Title: Proteome of human MCF-7 breast cancer cells [1-241 of 4581]

MCF-7 is a widely used oestrogen receptor-positive breast adenocarcinoma cell line with luminal epithelial features. Cultured cells were lysed with a detergent-containing buffer, and the proteins were digested with trypsin. The peptides were analysed by data-independent acquisition on a newly developed ultra-high-resolution multi-reflecting time-of-flight mass spectrometer. The run served mainly to test the instrument's proteome coverage.

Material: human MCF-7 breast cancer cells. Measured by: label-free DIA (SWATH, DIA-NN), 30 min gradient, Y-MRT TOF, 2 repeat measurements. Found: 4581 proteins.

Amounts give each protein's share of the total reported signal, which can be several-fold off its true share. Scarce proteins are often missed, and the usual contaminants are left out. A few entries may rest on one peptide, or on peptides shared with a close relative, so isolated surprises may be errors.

- Histone H4 (H4C1) — 41000 ppm
- Glyceraldehyde-3-phosphate dehydrogenase (GAPDH) — 29000 ppm
- Keratin, type II cytoskeletal 8 (KRT8) — 28000 ppm
- Actin, cytoplasmic 1 (ACTB/ACTG1) — 15000 ppm
- Tubulin beta-4B chain (TUBB4B) — 15000 ppm
- Tubulin alpha-1C chain (TUBA1C) — 14000 ppm
- Keratin, type I cytoskeletal 19 (KRT19) — 12000 ppm
- Heat shock protein beta-1 (HSPB1) — 11000 ppm
- Histone H2B type 1-K (H2BC12/H2BC12L/H2BC5/…) — 11000 ppm
- Histone H2A type 1-B/E (H2AC4/H2AC25/H2AC6) — 10000 ppm
- Keratin, type I cytoskeletal 18 (KRT18) — 10000 ppm
- Histone H1.3 (H1-3) — 9200 ppm
- Heat shock protein HSP 90-beta (HSP90AB1) — 9000 ppm
- Macrophage migration inhibitory factor (MIF) — 8500 ppm
- Fructose-bisphosphate aldolase A (ALDOA) — 6400 ppm
- Peroxiredoxin-2 (PRDX2) — 6200 ppm
- Profilin-1 (PFN1) — 5700 ppm
- Heat shock cognate 71 kDa protein (HSPA8) — 5400 ppm
- Histone H1.5 (H1-5) — 5400 ppm
- Heat shock 70 kDa protein 1A (HSPA1A/HSPA1B) — 4900 ppm
- Pyruvate kinase PKM (PKM) — 4700 ppm
- Tubulin beta chain (TUBB) — 4600 ppm
- Malate dehydrogenase, mitochondrial (MDH2) — 4400 ppm
- Heterogeneous nuclear ribonucleoprotein A1 (HNRNPA1) — 4300 ppm
- Alpha-enolase (ENO1) — 4200 ppm
- Nucleophosmin (NPM1) — 4200 ppm
- Cofilin-1 (CFL1) — 4200 ppm
- 10 kDa heat shock protein, mitochondrial (HSPE1) — 3800 ppm
- Peptidyl-prolyl cis-trans isomerase A (PPIA) — 3800 ppm
- Elongation factor 2 (EEF2) — 3700 ppm
- Peroxiredoxin-1 (PRDX1) — 3500 ppm
- Triosephosphate isomerase (TPI1) — 3400 ppm
- GTP-binding nuclear protein Ran (RAN) — 3400 ppm
- ATP synthase F(1) complex subunit alpha, mitochondrial (ATP5F1A) — 3200 ppm
- Elongation factor 1-alpha 1 (EEF1A1/EEF1A1P5) — 3200 ppm
- Heterogeneous nuclear ribonucleoproteins A2/B1 (HNRNPA2B1) — 3100 ppm
- ADP/ATP translocase 2 (SLC25A5) — 3100 ppm
- ATP synthase F(1) complex subunit beta, mitochondrial (ATP5F1B) — 3100 ppm
- Heterogeneous nuclear ribonucleoprotein K (HNRNPK) — 3000 ppm
- Histone H3.1 (H3C1/H3-4/H3C15) — 3000 ppm
- Nucleoside diphosphate kinase A (NME1) — 2900 ppm
- Glucose-6-phosphate isomerase (GPI) — 2800 ppm
- Amino acid transporter heavy chain SLC3A2 (SLC3A2) — 2800 ppm
- Phosphoglycerate kinase 1 (PGK1) — 2700 ppm
- High mobility group protein B1 (HMGB1) — 2600 ppm
- Stress-70 protein, mitochondrial (HSPA9) — 2600 ppm
- L-lactate dehydrogenase A chain (LDHA) — 2600 ppm
- Eukaryotic initiation factor 4A-I (EIF4A1) — 2500 ppm
- 14-3-3 protein zeta/delta (YWHAZ) — 2400 ppm
- ADP-ribosylation factor 5 (ARF5) — 2400 ppm
- 60 kDa heat shock protein, mitochondrial (HSPD1) — 2300 ppm
- Large ribosomal subunit protein eL6 (RPL6) — 2300 ppm
- Nucleolin (NCL) — 2300 ppm
- Endoplasmin (HSP90B1) — 2200 ppm
- Small ribosomal subunit protein uS13 (RPS18) — 2200 ppm
- Chloride intracellular channel protein 1 (CLIC1) — 2100 ppm
- Ubiquitin-ribosomal protein eS31 fusion protein (RPS27A) — 2100 ppm
- Tubulin alpha-4A chain (TUBA4A) — 2100 ppm
- Large ribosomal subunit protein eL18 (RPL18) — 1900 ppm
- Large ribosomal subunit protein uL23 (RPL23A) — 1800 ppm
- Small ribosomal subunit protein uS9 (RPS16) — 1800 ppm
- Ribosomal protein uL24-like (RPL26L1) — 1800 ppm
- Tubulin alpha-1B chain (TUBA1B/TUBA4A) — 1800 ppm
- Calreticulin (CALR) — 1800 ppm
- Protein disulfide-isomerase (P4HB) — 1800 ppm
- Histone H2A type 2-B (H2AC21) — 1700 ppm
- Large ribosomal subunit protein eL27 (RPL27) — 1700 ppm
- Small nuclear ribonucleoprotein E (SNRPE) — 1700 ppm
- Histone H2A.Z (H2AZ1/H2AZ2) — 1700 ppm
- Small ribosomal subunit protein eS28 (RPS28) — 1600 ppm
- Large ribosomal subunit protein uL4 (RPL4) — 1600 ppm
- Fatty acid synthase (FASN) — 1600 ppm
- Small ribosomal subunit protein eS25 (RPS25) — 1600 ppm
- Heterogeneous nuclear ribonucleoprotein U (HNRNPU) — 1600 ppm
- Transgelin-2 (TAGLN2) — 1600 ppm
- Endoplasmic reticulum chaperone BiP (HSPA5) — 1600 ppm
- Solute carrier family 25 member 3 (SLC25A3) — 1600 ppm
- Small ribosomal subunit protein RACK1 (RACK1) — 1600 ppm
- Probable ATP-dependent RNA helicase DDX17 (DDX17) — 1600 ppm
- Heat shock protein HSP 90-alpha (HSP90AA1) — 1500 ppm
- Poly(rC)-binding protein 2 (PCBP2) — 1500 ppm
- Heterogeneous nuclear ribonucleoproteins C1/C2 (HNRNPC) — 1500 ppm
- Small ribosomal subunit protein eS6 (RPS6) — 1500 ppm
- Serine/arginine-rich splicing factor 3 (SRSF3) — 1500 ppm
- Cellular retinoic acid-binding protein 2 (CRABP2) — 1500 ppm
- Peroxiredoxin-6 (PRDX6) — 1500 ppm
- Calnexin (CANX) — 1500 ppm
- Small ribosomal subunit protein uS3 (RPS3) — 1400 ppm
- X-ray repair cross-complementing protein 5 (XRCC5) — 1400 ppm
- Protein S100-A11 (S100A11) — 1400 ppm
- Poly(rC)-binding protein 1 (PCBP1) — 1400 ppm
- Large ribosomal subunit protein eL15 (RPL15) — 1400 ppm
- Protein disulfide-isomerase A6 (PDIA6) — 1400 ppm
- Small ribosomal subunit protein eS21 (RPS21) — 1300 ppm
- Small ribosomal subunit protein uS2 (RPSA) — 1300 ppm
- Serine/arginine repetitive matrix protein 2 (SRRM2) — 1300 ppm
- Large ribosomal subunit protein P1 (RPLP1) — 1300 ppm
- Heterogeneous nuclear ribonucleoprotein D0 (HNRNPD) — 1300 ppm
- Prohibitin 1 (PHB1) — 1300 ppm
- Large ribosomal subunit protein P2 (RPLP2) — 1300 ppm
- Adenosylhomocysteinase (AHCY) — 1300 ppm
- Prelamin-A/C (LMNA) — 1300 ppm
- Peptidyl-prolyl cis-trans isomerase B (PPIB) — 1300 ppm
- Large ribosomal subunit protein eL14 (RPL14) — 1200 ppm
- Interleukin enhancer-binding factor 2 (ILF2) — 1200 ppm
- Glucose-6-phosphate 1-dehydrogenase (G6PD) — 1200 ppm
- Protein SET (SET) — 1200 ppm
- Neutral alpha-glucosidase AB (GANAB) — 1200 ppm
- Small ribosomal subunit protein eS12 (RPS12) — 1200 ppm
- T-complex protein 1 subunit theta (CCT8) — 1200 ppm
- Small ribosomal subunit protein eS1 (RPS3A) — 1200 ppm
- Prohibitin-2 (PHB2) — 1200 ppm
- Polypyrimidine tract-binding protein 1 (PTBP1) — 1200 ppm
- Small ribosomal subunit protein uS5 (RPS2) — 1200 ppm
- Ras-related protein Rab-1B (RAB1B) — 1100 ppm
- Large ribosomal subunit protein eL13 (RPL13) — 1100 ppm
- Eukaryotic translation initiation factor 5A-1 (EIF5A) — 1100 ppm
- Cathepsin D (CTSD) — 1100 ppm
- Nucleoside diphosphate kinase B (NME2) — 1100 ppm
- Annexin A6 (ANXA6) — 1100 ppm
- Spliceosome RNA helicase DDX39B (DDX39B) — 1100 ppm
- Elongation factor 1-gamma (EEF1G) — 1100 ppm
- Small ribosomal subunit protein eS7 (RPS7) — 1100 ppm
- Citrate synthase, mitochondrial (CS) — 1100 ppm
- Stress-induced-phosphoprotein 1 (STIP1) — 1100 ppm
- Elongation factor Tu, mitochondrial (TUFM) — 1100 ppm
- ATP synthase F(0) complex subunit g, mitochondrial (ATP5MG) — 1100 ppm
- Heterogeneous nuclear ribonucleoprotein M (HNRNPM) — 1100 ppm
- Peptidyl-prolyl cis-trans isomerase FKBP4 (FKBP4) — 1000 ppm
- Heterogeneous nuclear ribonucleoprotein A3 (HNRNPA3) — 1000 ppm
- X-ray repair cross-complementing protein 6 (XRCC6) — 1000 ppm
- Serine/arginine-rich splicing factor 1 (SRSF1) — 1000 ppm
- Transcription intermediary factor 1-beta (TRIM28) — 1000 ppm
- Ubiquitin-like FUBI-ribosomal protein eS30 fusion protein (FAU) — 1000 ppm
- Phosphatidylethanolamine-binding protein 1 (PEBP1) — 1000 ppm
- Interleukin enhancer-binding factor 3 (ILF3) — 1000 ppm
- Transitional endoplasmic reticulum ATPase (VCP) — 1000 ppm
- Adenine phosphoribosyltransferase (APRT) — 1000 ppm
- Large ribosomal subunit protein uL10 (RPLP0) — 1000 ppm
- Large ribosomal subunit protein eL22 (RPL22) — 980 ppm
- Serine/arginine-rich splicing factor 5 (SRSF5) — 980 ppm
- Large ribosomal subunit protein uL30 (RPL7) — 970 ppm
- ATP synthase peripheral stalk subunit OSCP, mitochondrial (ATP5PO) — 970 ppm
- Small ribosomal subunit protein uS15 (RPS13) — 960 ppm
- C-1-tetrahydrofolate synthase, cytoplasmic (MTHFD1) — 960 ppm
- Tropomyosin alpha-4 chain (TPM4) — 960 ppm
- Exportin-2 (CSE1L) — 960 ppm
- Hepatoma-derived growth factor (HDGF) — 960 ppm
- Polyadenylate-binding protein 1 (PABPC1) — 950 ppm
- Serine/arginine-rich splicing factor 6 (SRSF6) — 940 ppm
- Rab GDP dissociation inhibitor beta (GDI2) — 930 ppm
- Large ribosomal subunit protein uL14 (RPL23) — 930 ppm
- Protein disulfide-isomerase A3 (PDIA3) — 930 ppm
- Stathmin (STMN1) — 930 ppm
- Ras-related protein Rab-5C (RAB5C) — 930 ppm
- Phosphatidylinositol 3,4,5-trisphosphate-dependent Rac exchanger 1 protein (PREX1) — 910 ppm
- RNA-binding protein FUS (FUS) — 910 ppm
- Lactoylglutathione lyase (GLO1) — 910 ppm
- Small ribosomal subunit protein eS4, X isoform (RPS4X) — 900 ppm
- Core histone macro-H2A.1 (MACROH2A1) — 900 ppm
- Complement component 1 Q subcomponent-binding protein, mitochondrial (C1QBP) — 900 ppm
- Large ribosomal subunit protein eL8 (RPL7A) — 890 ppm
- Aladin (AAAS) — 890 ppm
- Creatine kinase U-type, mitochondrial (CKMT1A) — 880 ppm
- Large ribosomal subunit protein eL24 (RPL24) — 880 ppm
- Peroxiredoxin-5, mitochondrial (PRDX5) — 880 ppm
- Thioredoxin-dependent peroxide reductase, mitochondrial (PRDX3) — 880 ppm
- Large ribosomal subunit protein eL31 (RPL31) — 870 ppm
- ATPase GET3 (GET3) — 860 ppm
- Epiplakin (EPPK1) — 860 ppm
- ATP-dependent RNA helicase A (DHX9) — 860 ppm
- Small nuclear ribonucleoprotein Sm D3 (SNRPD3) — 860 ppm
- Heterogeneous nuclear ribonucleoprotein H (HNRNPH1) — 860 ppm
- Large ribosomal subunit protein uL6 (RPL9) — 860 ppm
- D-3-phosphoglycerate dehydrogenase (PHGDH) — 860 ppm
- Peptidyl-prolyl cis-trans isomerase FKBP3 (FKBP3) — 860 ppm
- Phosphoglycerate mutase 1 (PGAM1) — 860 ppm
- Cytochrome c oxidase subunit 4 isoform 1, mitochondrial (COX4I1) — 850 ppm
- Heterogeneous nuclear ribonucleoprotein Q (SYNCRIP) — 850 ppm
- Ubiquitin-conjugating enzyme E2 N (UBE2N) — 850 ppm
- DNA-dependent protein kinase catalytic subunit (PRKDC) — 840 ppm
- Inorganic pyrophosphatase (PPA1) — 830 ppm
- Large ribosomal subunit protein uL22 (RPL17) — 820 ppm
- Non-selective voltage-gated ion channel VDAC1 (VDAC1) — 820 ppm
- Small ribosomal subunit protein eS10 (RPS10) — 820 ppm
- Large ribosomal subunit protein eL29 (RPL29) — 810 ppm
- Non-selective voltage-gated ion channel VDAC3 (VDAC3) — 810 ppm
- Annexin A2 (ANXA2) — 810 ppm
- Elongation factor 1-delta (EEF1D) — 810 ppm
- Lamin-B1 (LMNB1) — 810 ppm
- Fructose-1,6-bisphosphatase 1 (FBP1) — 800 ppm
- START domain-containing protein 10 (STARD10) — 800 ppm
- Lamina-associated polypeptide 2, isoform alpha (TMPO) — 800 ppm
- Large ribosomal subunit protein eL36 (RPL36) — 780 ppm
- Non-selective voltage-gated ion channel VDAC2 (VDAC2) — 780 ppm
- Acidic leucine-rich nuclear phosphoprotein 32 family member B (ANP32B) — 780 ppm
- Large ribosomal subunit protein uL11 (RPL12) — 770 ppm
- Ras-related protein Rab-7a (RAB7A) — 770 ppm
- 26S proteasome regulatory subunit 6A (PSMC3) — 770 ppm
- Large ribosomal subunit protein eL30 (RPL30) — 770 ppm
- Superoxide dismutase [Cu-Zn] (SOD1) — 760 ppm
- Small ribosomal subunit protein uS4 (RPS9) — 750 ppm
- Importin subunit beta-1 (KPNB1) — 750 ppm
- Cullin-associated NEDD8-dissociated protein 1 (CAND1) — 740 ppm
- Acidic leucine-rich nuclear phosphoprotein 32 family member A (ANP32A) — 740 ppm
- Small ribosomal subunit protein uS8 (RPS15A) — 740 ppm
- Protein arginine N-methyltransferase 1 (PRMT1) — 740 ppm
- Hydroxyacyl-coenzyme A dehydrogenase, mitochondrial (HADH) — 730 ppm
- Protein S100-A14 (S100A14) — 730 ppm
- Ras-related protein Rab-11B (RAB11B) — 730 ppm
- rRNA 2'-O-methyltransferase fibrillarin (FBL) — 730 ppm
- Large ribosomal subunit protein uL13 (RPL13A) — 730 ppm
- Leucine-rich repeat-containing protein 59 (LRRC59) — 730 ppm
- Tropomyosin alpha-3 chain (TPM3) — 720 ppm
- Copine-3 (CPNE3) — 720 ppm
- Alpha-actinin-4 (ACTN4) — 710 ppm
- Thioredoxin (TXN) — 710 ppm
- Large ribosomal subunit protein eL28 (RPL28) — 710 ppm
- Small ribosomal subunit protein eS8 (RPS8) — 710 ppm
- Transaldolase (TALDO1) — 700 ppm
- Nucleolar RNA helicase 2 (DDX21) — 700 ppm
- 26S proteasome regulatory subunit 7 (PSMC2) — 700 ppm
- Heterogeneous nuclear ribonucleoprotein A/B (HNRNPAB) — 700 ppm
- 14-3-3 protein epsilon (YWHAE) — 700 ppm
- Small ribosomal subunit protein uS11 (RPS14) — 690 ppm
- Probable ATP-dependent RNA helicase DDX5 (DDX5) — 690 ppm
- Large ribosomal subunit protein uL5 (RPL11) — 690 ppm
- ATP-dependent RNA helicase DDX39A (DDX39A) — 690 ppm
- Proteasome subunit alpha type-7 (PSMA7) — 680 ppm
- Electron transfer flavoprotein subunit alpha, mitochondrial (ETFA) — 680 ppm
- Guanine nucleotide-binding protein subunit alpha-13 (GNA13) — 680 ppm
- Histone H1.0 (H1-0) — 680 ppm
- Nascent polypeptide-associated complex subunit alpha, muscle-specific form (NACA) — 680 ppm
- Bifunctional purine biosynthesis protein ATIC (ATIC) — 670 ppm
- Dolichyl-diphosphooligosaccharide--protein glycosyltransferase 48 kDa subunit (DDOST) — 670 ppm
- Large ribosomal subunit protein uL29 (RPL35) — 670 ppm
- Malate dehydrogenase, cytoplasmic (MDH1) — 670 ppm
- 14-3-3 protein gamma (YWHAG) — 670 ppm
- Small ribosomal subunit protein eS19 (RPS19) — 670 ppm
- Cytochrome b-c1 complex subunit 1, mitochondrial (UQCRC1) — 670 ppm
- Matrin-3 (MATR3) — 670 ppm

The simple epithelial keratins 8, 18 and 19, which mark luminal epithelial cells, rank near the top alongside histones, cytoskeletal proteins, glycolytic enzymes and chaperones. Heat shock protein beta-1 (HSP27) is notably abundant. The measurements are technical repeats of a single cell preparation, so they show no biological variation.